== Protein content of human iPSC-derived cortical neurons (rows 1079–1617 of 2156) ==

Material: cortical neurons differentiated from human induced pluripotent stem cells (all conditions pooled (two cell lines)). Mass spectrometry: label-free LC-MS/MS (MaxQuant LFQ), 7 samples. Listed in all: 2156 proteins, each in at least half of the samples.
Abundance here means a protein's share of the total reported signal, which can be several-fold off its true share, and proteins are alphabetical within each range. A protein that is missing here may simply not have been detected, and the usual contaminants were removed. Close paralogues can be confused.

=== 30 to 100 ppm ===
ABCE1 (ATP-binding cassette sub-family E member 1); ABHD14A/ACY1 (Protein ABHD14A); ABI2 (Abl interactor 2); ABLIM1 (Actin-binding LIM protein 1); ACAA2 (3-ketoacyl-CoA thiolase, mitochondrial); ACACA (Acetyl-CoA carboxylase 1); ACTL6A (Actin-like protein 6A); ACTR1B (Beta-centractin); ACYP1 (Acylphosphatase-1); ADAR (Double-stranded RNA-specific adenosine deaminase); ADSS2 (Adenylosuccinate synthetase isozyme 2).
AFDN (Afadin); AFG3L2 (Mitochondrial inner membrane m-AAA protease component AFG3L2); AGPS (Alkyldihydroxyacetonephosphate synthase, peroxisomal); AIMP1 (Aminoacyl tRNA synthase complex-interacting multifunctional protein 1); AIMP2 (Aminoacyl tRNA synthase complex-interacting multifunctional protein 2); AIP (AH receptor-interacting protein); AK2 (Adenylate kinase 2, mitochondrial); AK3 (GTP:AMP phosphotransferase AK3, mitochondrial); ALDH4A1 (Delta-1-pyrroline-5-carboxylate dehydrogenase, mitochondrial); ALDH9A1 (4-trimethylaminobutyraldehyde dehydrogenase); ANXA7 (Annexin A7).
AP1G1 (AP-1 complex subunit gamma-1); AP2M1 (AP-2 complex subunit mu); AP3D1 (AP-3 complex subunit delta-1); APP (Amyloid-beta precursor protein); APRT (Adenine phosphoribosyltransferase); ARG2 (Arginase-2, mitochondrial); ARHGAP1 (Rho GTPase-activating protein 1); ASNS (Asparagine synthetase [glutamine-hydrolyzing]); ATCAY (Caytaxin); ATP1A1 (Sodium/potassium-transporting ATPase subunit alpha-1); ATXN2L (Ataxin-2-like protein).
BAG6 (Large proline-rich protein BAG6); BAX (Apoptosis regulator BAX); BLMH (Bleomycin hydrolase); C12orf57 (Protein C10); CALD1 (Caldesmon); CAPN1 (Calpain-1 catalytic subunit); CAPN2 (Calpain-2 catalytic subunit); CAPNS1 (Calpain small subunit 1); CAT (Catalase); CD81 (CD81 antigen); CDC5L (Cell division cycle 5-like protein).
CDK1 (Cyclin-dependent kinase 1); CDS2 (Phosphatidate cytidylyltransferase 2); CDV3 (Protein CDV3 homolog); CELF5/CELF3/CELF6 (CUGBP Elav-like family member 5); CHCHD3 (MICOS complex subunit MIC19); CHD4 (Chromodomain-helicase-DNA-binding protein 4); CHGB (Secretogranin-1); CHMP5 (Charged multivesicular body protein 5); CHORDC1 (Cysteine and histidine-rich domain-containing protein 1); CIAPIN1 (Anamorsin); CLIC4 (Chloride intracellular channel protein 4).
CLU (Clusterin); COMT (Catechol O-methyltransferase); COPE (Coatomer subunit epsilon); COPS2 (COP9 signalosome complex subunit 2); COPS6 (COP9 signalosome complex subunit 6); COPZ1 (Coatomer subunit zeta-1); CORO1B (Coronin-1B); COX6C (Cytochrome c oxidase subunit 6C); COX7A2 (Cytochrome c oxidase subunit 7A2, mitochondrial); CPE (Carboxypeptidase E); CPNE3 (Copine-3).
CSTB (Cystatin-B); CSTF2 (Cleavage stimulation factor subunit 2); CTBP2 (C-terminal-binding protein 2); CTNNA2 (Catenin alpha-2); CYRIB (CYFIP-related Rac1 interactor B); DAD1 (Dolichyl-diphosphooligosaccharide--protein glycosyltransferase subunit DAD1); DAZAP1 (DAZ-associated protein 1); DCTN4 (Dynactin subunit 4); DDT/DDTL (D-dopachrome decarboxylase); DDX19A/DDX19B (ATP-dependent RNA helicase DDX19A); DDX21 (Nucleolar RNA helicase 2).
DDX46 (Probable ATP-dependent RNA helicase DDX46); DEK (Protein DEK); DIABLO (Diablo IAP-binding mitochondrial protein); DKC1 (H/ACA ribonucleoprotein complex subunit DKC1); DNAJB1 (DnaJ homolog subfamily B member 1); DNAJC6 (Auxilin); DNAJC8 (DnaJ homolog subfamily C member 8); DNM2 (Dynamin-2); DR1 (Protein Dr1); DRAP1 (Dr1-associated corepressor); DTD1 (D-aminoacyl-tRNA deacylase 1).
DUT (Deoxyuridine 5'-triphosphate nucleotidohydrolase, mitochondrial); DYNLT1 (Dynein light chain Tctex-type 1); EBP (3-beta-hydroxysteroid-Delta(8),Delta(7)-isomerase); ECI1 (Enoyl-CoA delta isomerase 1, mitochondrial); EDF1 (Endothelial differentiation-related factor 1); EEA1 (Early endosome antigen 1); EEF1E1 (Eukaryotic translation elongation factor 1 epsilon-1); EHD1 (EH domain-containing protein 1); EIF1B (Eukaryotic translation initiation factor 1b); EIF2AK2 (Interferon-induced, double-stranded RNA-activated protein kinase); EIF3D (Eukaryotic translation initiation factor 3 subunit D).
EIF3E (Eukaryotic translation initiation factor 3 subunit E); EIF3G (Eukaryotic translation initiation factor 3 subunit G); EIF3K (Eukaryotic translation initiation factor 3 subunit K); EIF3M (Eukaryotic translation initiation factor 3 subunit M); ELOB (Elongin-B); EMC1 (ER membrane protein complex subunit 1); EMD (Emerin); ENAH (Protein enabled homolog); EPHX1 (Epoxide hydrolase 1); ERGIC1 (Endoplasmic reticulum-Golgi intermediate compartment protein 1); ERO1A (ERO1-like protein alpha).
EVL (Ena/VASP-like protein); FAHD1 (Oxaloacetate tautomerase FAHD1, mitochondrial); FAM169A (Soluble lamin-associated protein of 75 kDa); FDXR (NADPH:adrenodoxin oxidoreductase, mitochondrial); FHL1 (Four and a half LIM domains protein 1); FIS1 (Mitochondrial fission 1 protein); FLOT1 (Flotillin-1); FMC1/LUC7L2 (Protein FMC1 homolog); FXR2 (RNA-binding protein FXR2); GATD3 (Glutamine amidotransferase-like class 1 domain-containing protein 3, mitochondrial); GCHFR (GTP cyclohydrolase 1 feedback regulatory protein).
GDAP1L1 (Ganglioside-induced differentiation-associated protein 1-like 1); GET3 (ATPase GET3); GGCT (Gamma-glutamylcyclotransferase); GLDC (Glycine dehydrogenase (decarboxylating), mitochondrial); GLRX5 (Glutaredoxin-related protein 5, mitochondrial); GLS (Glutaminase kidney isoform, mitochondrial); GNA11 (Guanine nucleotide-binding protein subunit alpha-11); GNAI3 (Guanine nucleotide-binding protein G(i) subunit alpha-3); GNPDA1 (Glucosamine-6-phosphate deaminase 1); GORASP2 (Golgi reassembly-stacking protein 2); GPC2 (Glypican-2).
GPHN (Gephyrin); GPRIN1 (G protein-regulated inducer of neurite outgrowth 1); GPS1 (COP9 signalosome complex subunit 1); GPSM1 (G-protein-signaling modulator 1); GSK3B (Glycogen synthase kinase-3 beta); GTPBP1 (GTP-binding protein 1); GUK1 (Guanylate kinase); HARS1 (Histidine--tRNA ligase, cytoplasmic); HDHD2 (Haloacid dehalogenase-like hydrolase domain-containing protein 2); HMGA1 (High mobility group protein HMG-I/HMG-Y); HMGN2 (Non-histone chromosomal protein HMG-17).
HPRT1 (Hypoxanthine-guanine phosphoribosyltransferase); HSDL2 (Hydroxysteroid dehydrogenase-like protein 2); HSPA13 (Heat shock 70 kDa protein 13); HSPA4L (Heat shock 70 kDa protein 4L); HSPB1 (Heat shock protein beta-1); HTRA1 (Serine protease HTRA1); IDH3A (Isocitrate dehydrogenase [NAD] subunit alpha, mitochondrial); ILVBL (2-hydroxyacyl-CoA lyase 2); IMPA1 (Inositol monophosphatase 1); ISOC1 (Isochorismatase domain-containing protein 1); ISOC2 (Isochorismatase domain-containing protein 2).
IST1 (IST1 homolog); ISYNA1 (Inositol-3-phosphate synthase 1); ITGA3 (Integrin alpha-3); ITGB1 (Integrin beta-1); KHDRBS3 (KH domain-containing, RNA-binding, signal transduction-associated protein 3); KIF1A (Kinesin-like protein KIF1A); KIF3A (Kinesin-like protein KIF3A); L1CAM (Neural cell adhesion molecule L1); LANCL1 (Glutathione S-transferase LANCL1); LAP3 (Cytosol aminopeptidase); LBR (Delta(14)-sterol reductase LBR).
LETM1 (Mitochondrial proton/calcium exchanger protein); LLGL1 (Lethal(2) giant larvae protein homolog 1); LMAN1 (Protein ERGIC-53); LRPAP1 (Alpha-2-macroglobulin receptor-associated protein); LSAMP (Limbic system-associated membrane protein); LSM12 (Protein LSM12); LSM2 (U6 snRNA-associated Sm-like protein LSm2); LSM3 (U6 snRNA-associated Sm-like protein LSm3); LYPLA2 (Acyl-protein thioesterase 2); LZIC (Protein LZIC); MAP1S (Microtubule-associated protein 1S).
MAP4K4 (Mitogen-activated protein kinase kinase kinase kinase 4); MAP6 (Microtubule-associated protein 6); MAP7D1 (MAP7 domain-containing protein 1); MCM2 (DNA replication licensing factor MCM2); MCM7 (DNA replication licensing factor MCM7); MEIS2 (Homeobox protein Meis2); MESD (LRP chaperone MESD); MLEC (Malectin); MT-CO2 (Cytochrome c oxidase subunit 2); MTCL3 (Microtubule cross-linking factor 3); MVD (Diphosphomevalonate decarboxylase).
MYH3 (Myosin-3); MYO18A (Unconventional myosin-XVIIIa); NAA15 (N-alpha-acetyltransferase 15, NatA auxiliary subunit); NAE1 (NEDD8-activating enzyme E1 regulatory subunit); NAGK (N-acetyl-D-glucosamine kinase); NAMPT (Nicotinamide phosphoribosyltransferase); NAPB (Beta-soluble NSF attachment protein); NAXE (NAD(P)H-hydrate epimerase); NCDN (Neurochondrin); NCKAP1 (Nck-associated protein 1); NCSTN (Nicastrin).
NDUFA13 (NADH dehydrogenase [ubiquinone] 1 alpha subcomplex subunit 13); NDUFA4 (Cytochrome c oxidase subunit NDUFA4); NDUFA5 (NADH dehydrogenase [ubiquinone] 1 alpha subcomplex subunit 5); NDUFA8 (NADH dehydrogenase [ubiquinone] 1 alpha subcomplex subunit 8); NDUFB10 (NADH dehydrogenase [ubiquinone] 1 beta subcomplex subunit 10); NDUFV2 (NADH dehydrogenase [ubiquinone] flavoprotein 2, mitochondrial); NEDD4L (E3 ubiquitin-protein ligase NEDD4-like); NEU1 (Sialidase-1); NIT1 (Deaminated glutathione amidase); NLN (Neurolysin, mitochondrial); NMT1 (Glycylpeptide N-tetradecanoyltransferase 1).
NOMO1/NOMO2/NOMO3 (BOS complex subunit NOMO1); NR2E1 (Nuclear receptor subfamily 2 group E member 1); NRBP1 (Nuclear receptor-binding protein); NRCAM (Neuronal cell adhesion molecule); NTPCR (Cancer-related nucleoside-triphosphatase); NUCB2 (Nucleobindin-2); NUDT11/NUDT10/NUDT4 (Diphosphoinositol polyphosphate phosphohydrolase 3-beta); NUDT2 (Bis(5'-nucleosyl)-tetraphosphatase [asymmetrical]); NUP133 (Nuclear pore complex protein Nup133); NUP205 (Nuclear pore complex protein Nup205); NUP210 (Nuclear pore membrane glycoprotein 210).
NUP93 (Nuclear pore complex protein Nup93); OGDH (2-oxoglutarate dehydrogenase complex component E1); OSBPL8 (Oxysterol-binding protein-related protein 8); p666666; PACS1 (Phosphofurin acidic cluster sorting protein 1); PAK3 (Serine/threonine-protein kinase PAK 3); PBDC1 (Protein PBDC1); PCSK1N (ProSAAS); PDXP (Chronophin); PEPD (Xaa-Pro dipeptidase); PFAS (Phosphoribosylformylglycinamidine synthase).
PFKM (ATP-dependent 6-phosphofructokinase, muscle type); PHF5A (PHD finger-like domain-containing protein 5A); PIN1 (Peptidyl-prolyl cis-trans isomerase NIMA-interacting 1); PIP4K2B (Phosphatidylinositol 5-phosphate 4-kinase type-2 beta); PITPNB (Phosphatidylinositol transfer protein beta isoform); PKIA (cAMP-dependent protein kinase inhibitor alpha); PLAA (Phospholipase A-2-activating protein); PMVK (Phosphomevalonate kinase); PNP (Purine nucleoside phosphorylase); POLDIP3 (Polymerase delta-interacting protein 3); POLR2B (DNA-directed RNA polymerase II subunit RPB2).
POTEE (POTE ankyrin domain family member E); PPFIA3 (Liprin-alpha-3); PPM1E (Protein phosphatase 1E); PPM1G (Protein phosphatase 1G); PPME1 (Protein phosphatase methylesterase 1); PPP1R12A (Protein phosphatase 1 regulatory subunit 12A); PPP1R14B (Protein phosphatase 1 regulatory subunit 14B); PPP2R5E (Serine/threonine-protein phosphatase 2A 56 kDa regulatory subunit epsilon isoform); PPP3CB (Serine/threonine-protein phosphatase 2B catalytic subunit beta isoform); PPP5C (Serine/threonine-protein phosphatase 5); PRKAR1A (cAMP-dependent protein kinase type I-alpha regulatory subunit).
PRPF40A (Pre-mRNA-processing factor 40 homolog A); PRPS1 (Ribose-phosphate pyrophosphokinase 1); PSMB7 (Proteasome subunit beta type-7); PSME1 (Proteasome activator complex subunit 1); PTPA (Serine/threonine-protein phosphatase 2A activator); PYGL (Glycogen phosphorylase, liver form); QARS1 (Glutamine--tRNA ligase); RAB6B (Ras-related protein Rab-6B); RABEP1 (Rab GTPase-binding effector protein 1); RBM12 (RNA-binding protein 12); RBM25 (RNA-binding protein 25).
RCC1 (Regulator of chromosome condensation); RDH11 (Retinol dehydrogenase 11); RHOB (Rho-related GTP-binding protein RhoB); RIC8A (Chaperone Ric-8A); RNF2 (E3 ubiquitin-protein ligase RING2); RNPS1 (RNA-binding protein with serine-rich domain 1); RP1 (Oxygen-regulated protein 1); RPA2 (Replication protein A 32 kDa subunit); RPRD1B (Regulation of nuclear pre-mRNA domain-containing protein 1B); RPS15 (Small ribosomal subunit protein uS19); RPS29 (Small ribosomal subunit protein uS14).
RSL1D1 (Ribosomal L1 domain-containing protein 1); SAMM50 (Sorting and assembly machinery component 50 homolog); SAP18 (Histone deacetylase complex subunit SAP18); SART3 (Spliceosome associated factor 3, U4/U6 recycling protein); SCCPDH (Saccharopine dehydrogenase-like oxidoreductase); SCFD1 (Sec1 family domain-containing protein 1); SCG3 (Secretogranin-3); SCOC (Short coiled-coil protein); SEC13 (Protein SEC13 homolog); SEC23A (Protein transport protein Sec23A); SELENOF (Selenoprotein F).
SF3B6 (Splicing factor 3B subunit 6); SH3BGRL (Adapter SH3BGRL); SH3GLB1 (Endophilin-B1); SHTN1 (Shootin-1); SKIC8 (Superkiller complex protein 8); SKP1 (S-phase kinase-associated protein 1); SLC1A3 (Excitatory amino acid transporter 1); SLC25A1 (Tricarboxylate transport protein, mitochondrial); SLC25A22 (Mitochondrial glutamate carrier 1); SLIRP (SRA stem-loop-interacting RNA-binding protein, mitochondrial); SMARCC2 (SWI/SNF complex subunit SMARCC2).
SMARCE1 (SWI/SNF-related matrix-associated actin-dependent regulator of chromatin subfamily E member 1); SMC1A (Structural maintenance of chromosomes protein 1A); SMC3 (Structural maintenance of chromosomes protein 3); SMC4 (Structural maintenance of chromosomes protein 4); SMCHD1 (Structural maintenance of chromosomes flexible hinge domain-containing protein 1); SMS (Spermine synthase); SMU1 (WD40 repeat-containing protein SMU1); SNCA (Alpha-synuclein); SNRPB2 (U2 small nuclear ribonucleoprotein B''); SNRPC (U1 small nuclear ribonucleoprotein C); SNRPF (Small nuclear ribonucleoprotein F).
SNX6 (Sorting nexin-6); SPARC (SPARC); SPCS2 (Signal peptidase complex subunit 2); SRGAP3 (SLIT-ROBO Rho GTPase-activating protein 3); SRP72 (Signal recognition particle subunit SRP72); SRSF5 (Serine/arginine-rich splicing factor 5); SSR1 (Translocon-associated protein subunit alpha); STAU1 (Double-stranded RNA-binding protein Staufen homolog 1); STUB1 (E3 ubiquitin-protein ligase CHIP); SUCLG1 (Succinate--CoA ligase [ADP/GDP-forming] subunit alpha, mitochondrial); SUMO1 (Small ubiquitin-related modifier 1).
TBC1D24 (TBC1 domain family member 24); TCEA1 (Transcription elongation factor A protein 1); TCERG1 (Transcription elongation regulator 1); TCOF1 (Treacle protein); TFAM (Transcription factor A, mitochondrial); TFRC (Transferrin receptor protein 1); TIGAR (Fructose-2,6-bisphosphatase TIGAR); TIMM9 (Mitochondrial import inner membrane translocase subunit Tim9); TIPRL (TIP41-like protein); TM9SF3 (Transmembrane 9 superfamily member 3); TMEM33 (Transmembrane protein 33).
TMEM43 (Transmembrane protein 43); TMX1 (Thioredoxin-related transmembrane protein 1); TMX4 (Thioredoxin-related transmembrane protein 4); TOLLIP (Toll-interacting protein); TOM1L2 (TOM1-like protein 2); TOMM20 (Mitochondrial import receptor subunit TOM20 homolog); TOMM22 (Mitochondrial import receptor subunit TOM22 homolog); TOMM40 (Mitochondrial import receptor subunit TOM40 homolog); TPM1 (Tropomyosin alpha-1 chain); TPPP (Tubulin polymerization-promoting protein); TRIO (Triple functional domain protein).
UBA3 (NEDD8-activating enzyme E1 catalytic subunit); UBA6 (Ubiquitin-like modifier-activating enzyme 6); UBE2V1 (Ubiquitin-conjugating enzyme E2 variant 1); UBR4 (E3 ubiquitin-protein ligase UBR4); UBTF (Nucleolar transcription factor 1); UCHL3 (Ubiquitin carboxyl-terminal hydrolase isozyme L3); UPF1 (Regulator of nonsense transcripts 1); UQCRB (Cytochrome b-c1 complex subunit 7); USO1 (General vesicular transport factor p115); USP10 (Ubiquitin carboxyl-terminal hydrolase 10); USP9X (Ubiquitin carboxyl-terminal hydrolase 9X).
VAPB (Vesicle-associated membrane protein-associated protein B/C); VPS16 (Vacuolar protein sorting-associated protein 16 homolog); WASF1 (Actin-binding protein WASF1); WDR37 (WD repeat-containing protein 37); WDR47 (WD repeat-containing protein 47); WDR77 (Methylosome protein WDR77); XPNPEP1 (Xaa-Pro aminopeptidase 1); XPO5 (Exportin-5); YLPM1 (YLP motif-containing protein 1); ZNF428 (Zinc finger protein 428); ZYX (Zyxin).

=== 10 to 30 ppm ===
ABRACL (Costars family protein ABRACL); AGAP3 (Arf-GAP with GTPase, ANK repeat and PH domain-containing protein 3); AHCYL2/AHCYL1 (Adenosylhomocysteinase 3); AKR7A2 (Aflatoxin B1 aldehyde reductase member 2); ALDH1B1 (Aldehyde dehydrogenase X, mitochondrial); ALDH3A2 (Aldehyde dehydrogenase family 3 member A2); ANKFY1 (Rabankyrin-5); AP1B1 (AP-1 complex subunit beta-1); APOO (MICOS complex subunit MIC26); ARPP19/ENSA (cAMP-regulated phosphoprotein 19); ATL1 (Atlastin-1); ATP5MK (ATP synthase F(0) complex subunit k, mitochondrial); BCAP31 (B-cell receptor-associated protein 31); BCAT1 (Branched-chain-amino-acid aminotransferase, cytosolic); BDH2 (Dehydrogenase/reductase SDR family member 6).
BIN1 (Myc box-dependent-interacting protein 1); BSG (Basigin); BTF3 (Transcription factor BTF3); BUD31 (Protein BUD31 homolog); CARM1 (Histone-arginine methyltransferase CARM1); CASK (Peripheral plasma membrane protein CASK); CD47 (Leukocyte surface antigen CD47); CELF2 (CUGBP Elav-like family member 2); CETN2/CETN1 (Centrin-2); CHAMP1 (Chromosome alignment-maintaining phosphoprotein 1); CHMP1A (Charged multivesicular body protein 1a); CLNS1A (Methylosome subunit pICln); CLPTM1 (Putative lipid scramblase CLPTM1); CNBP (CCHC-type zinc finger nucleic acid binding protein); COPS5 (COP9 signalosome complex subunit 5).
COQ6 (Ubiquinone biosynthesis monooxygenase COQ6, mitochondrial); CPNE1 (Copine-1); CPS1 (Carbamoyl-phosphate synthase [ammonia], mitochondrial); CSNK2A2 (Casein kinase II subunit alpha'); DCBLD1 (Discoidin, CUB and LCCL domain-containing protein 1); DDX18 (ATP-dependent RNA helicase DDX18); DDX23 (Probable ATP-dependent RNA helicase DDX23); DFFA (DNA fragmentation factor subunit alpha); DNAJB11 (DnaJ homolog subfamily B member 11); EDC4 (Enhancer of mRNA-decapping protein 4); EIF3H (Eukaryotic translation initiation factor 3 subunit H); EPPK1 (Epiplakin); EPS15L1 (Epidermal growth factor receptor substrate 15-like 1); ESYT1 (Extended synaptotagmin-1); FADS2 (Acyl-CoA 6-desaturase).
FERMT2 (Fermitin family homolog 2); FMR1 (Fragile X messenger ribonucleoprotein 1); FUBP3 (Far upstream element-binding protein 3); GBA1 (Lysosomal acid glucosylceramidase); GEMIN5 (Gem-associated protein 5); GFPT1 (Glutamine--fructose-6-phosphate aminotransferase [isomerizing] 1); GFPT2 (Glutamine--fructose-6-phosphate aminotransferase [isomerizing] 2); GLA (Alpha-galactosidase A); GLRX (Glutaredoxin-1); GNB4 (Guanine nucleotide-binding protein subunit beta-4); GRIPAP1 (GRIP1-associated protein 1); GRSF1 (G-rich sequence factor 1); GSK3A (Glycogen synthase kinase-3 alpha); GTF2F1 (General transcription factor IIF subunit 1); HINT2 (Adenosine 5'-monophosphoramidase HINT2).
HMOX2 (Heme oxygenase 2); HNRNPLL (Heterogeneous nuclear ribonucleoprotein L-like); IARS2 (Isoleucine--tRNA ligase, mitochondrial); IGF2R (Cation-independent mannose-6-phosphate receptor); IK (Protein Red); JPT2 (Jupiter microtubule associated homolog 2); KPNA2 (Importin subunit alpha-1); LAMTOR1 (Ragulator complex protein LAMTOR1); LAMTOR4 (Ragulator complex protein LAMTOR4); LAS1L (Ribosomal biogenesis protein LAS1L); LPCAT1 (Lysophosphatidylcholine acyltransferase 1); LSM7 (U6 snRNA-associated Sm-like protein LSm7); LUC7L3 (Luc7-like protein 3); MAP1A (Microtubule-associated protein 1A); MAT2B (Methionine adenosyltransferase 2 subunit beta).
MBOAT7 (Membrane-bound acylglycerophosphatidylinositol O-acyltransferase MBOAT7); MCM6 (DNA replication licensing factor MCM6); METAP1 (Methionine aminopeptidase 1); MLLT11 (Protein AF1q); MPDU1 (Mannose-P-dolichol utilization defect 1 protein); MTFR1L (Mitochondrial fission regulator 1-like); MTX2 (Metaxin-2); NAA10 (N-alpha-acetyltransferase 10); NCOA5 (Nuclear receptor coactivator 5); NDUFA10 (NADH dehydrogenase [ubiquinone] 1 alpha subcomplex subunit 10, mitochondrial); NDUFB9 (NADH dehydrogenase [ubiquinone] 1 beta subcomplex subunit 9); NECAP1 (Adaptin ear-binding coat-associated protein 1); NEO1 (Neogenin); NIPSNAP2 (Protein NipSnap homolog 2); NME1 (Nucleoside diphosphate kinase A).
NUDT16L1 (Tudor-interacting repair regulator protein); NUDT5 (ADP-sugar pyrophosphatase); OCIAD1 (OCIA domain-containing protein 1); OXSR1 (Serine/threonine-protein kinase OSR1); PAIP1 (Polyadenylate-binding protein-interacting protein 1); PALLD (Palladin); PAPSS1 (Bifunctional 3'-phosphoadenosine 5'-phosphosulfate synthase 1); PCBD1 (Pterin-4-alpha-carbinolamine dehydratase); PDE6D (Retinal rod rhodopsin-sensitive cGMP 3',5'-cyclic phosphodiesterase subunit delta); PELP1 (Proline-, glutamic acid- and leucine-rich protein 1); PMPCB (Mitochondrial-processing peptidase subunit beta); PODXL (Podocalyxin); POLR2C (DNA-directed RNA polymerase II subunit RPB3); POLR2H (DNA-directed RNA polymerases I, II, and III subunit RPABC3); PON2 (Serum paraoxonase/arylesterase 2).
PPIL1 (Peptidyl-prolyl cis-trans isomerase-like 1); PPIL4 (Peptidyl-prolyl cis-trans isomerase-like 4); PPP2CB (Serine/threonine-protein phosphatase 2A catalytic subunit beta isoform); PPP2R5C/PPP2R5D (Serine/threonine-protein phosphatase 2A 56 kDa regulatory subunit gamma isoform); PPP4C (Serine/threonine-protein phosphatase 4 catalytic subunit); PPP6C (Serine/threonine-protein phosphatase 6 catalytic subunit); PRMT5 (Protein arginine N-methyltransferase 5); PRPF4 (U4/U6 small nuclear ribonucleoprotein Prp4); PRPF6 (Pre-mRNA-processing factor 6); PSME3 (Proteasome activator complex subunit 3); PWP1 (Periodic tryptophan protein 1 homolog); PYCR2 (Pyrroline-5-carboxylate reductase 2); QKI (KH domain-containing RNA-binding protein QKI); RAB1B (Ras-related protein Rab-1B); RAB2B (Ras-related protein Rab-2B).
RAB35 (Ras-related protein Rab-35); RALA/RALB (Ras-related protein Ral-A); RANBP2 (E3 SUMO-protein ligase RanBP2); RBM8A (RNA-binding protein 8A); RHOT1 (Mitochondrial Rho GTPase 1); RNMT (mRNA cap guanine-N(7) methyltransferase); RPA1 (Replication protein A 70 kDa DNA-binding subunit); RPA3 (Replication protein A 14 kDa subunit); RPL37 (Large ribosomal subunit protein eL37); RPRD1A (Regulation of nuclear pre-mRNA domain-containing protein 1A); RTL8C/RTL8B (Retrotransposon Gag-like protein 8C); SAR1A (Small COPII coat GTPase SAR1A); SCAMP1 (Secretory carrier-associated membrane protein 1); SCD5 (Stearoyl-CoA desaturase 5); SDCBP (Syntenin-1).
SDHB (Succinate dehydrogenase [ubiquinone] iron-sulfur subunit, mitochondrial); SEC61B (Protein transport protein Sec61 subunit beta); SEZ6L2 (Seizure 6-like protein 2); SF3A2 (Splicing factor 3A subunit 2); SF3B4 (Splicing factor 3B subunit 4); SHOX2/SHOX (Short stature homeobox protein 2); SLC1A5 (Neutral amino acid transporter B(0)); SLC25A13 (Electrogenic aspartate/glutamate antiporter SLC25A13, mitochondrial); SMAP1 (Stromal membrane-associated protein 1); SNAP29 (Synaptosomal-associated protein 29); SNAPIN (SNARE-associated protein Snapin); SNX2 (Sorting nexin-2); SPATA9 (Spermatogenesis-associated protein 9); SPTBN2 (Spectrin beta chain, non-erythrocytic 2); SRC/YES1/FYN (Proto-oncogene tyrosine-protein kinase Src).
SREK1 (Splicing regulatory glutamine/lysine-rich protein 1); SRGAP1/SRGAP2/SRGAP2B/… (SLIT-ROBO Rho GTPase-activating protein 1); SRR (Serine racemase); STAT1 (Signal transducer and activator of transcription 1-alpha/beta); STAT3 (Signal transducer and activator of transcription 3); STT3B (Dolichyl-diphosphooligosaccharide--protein glycosyltransferase subunit STT3B); SURF4 (Surfeit locus protein 4); SYP (Synaptophysin); TBCE (Tubulin-specific chaperone E); TEX10 (Testis-expressed protein 10); TFCP2/UBP1 (Alpha-globin transcription factor CP2); TIMM13 (Mitochondrial import inner membrane translocase subunit Tim13); TIMM8A (Mitochondrial import inner membrane translocase subunit Tim8 A); TMED4 (Transmembrane emp24 domain-containing protein 4); TMOD3 (Tropomodulin-3).
TNPO3 (Transportin-3); TSG101 (Tumor susceptibility gene 101 protein); TWF1 (Twinfilin-1); TWF2 (Twinfilin-2); UBXN7 (UBX domain-containing protein 7); VPS26B (Vacuolar protein sorting-associated protein 26B); WDR18 (WD repeat-containing protein 18); YKT6 (Synaptobrevin homolog YKT6); ZCCHC3 (Zinc finger CCHC domain-containing protein 3); ZNF326 (DBIRD complex subunit ZNF326); ZRANB2 (Zinc finger Ran-binding domain-containing protein 2).